Title: Chlorocebus sabaeus PLCB3 – 1-phosphatidylinositol 4,5-bisphosphate phosphodiesterase [A0A0D9R3U6]

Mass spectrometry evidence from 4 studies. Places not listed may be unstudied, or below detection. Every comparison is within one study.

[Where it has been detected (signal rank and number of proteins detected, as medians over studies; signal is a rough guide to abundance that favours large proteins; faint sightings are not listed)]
- Vero E6 cells  no. 760 of 5100 (2 studies, 300 to 1200)
- COS-7 cells  no. 1200 of 7900 (1 study)
- Vero E6 cells (Chlorocebus sabaeus with Severe acute respiratory syndrome coronavirus 2)  no. 1100 of 4400 (3 studies, 390 to 1700)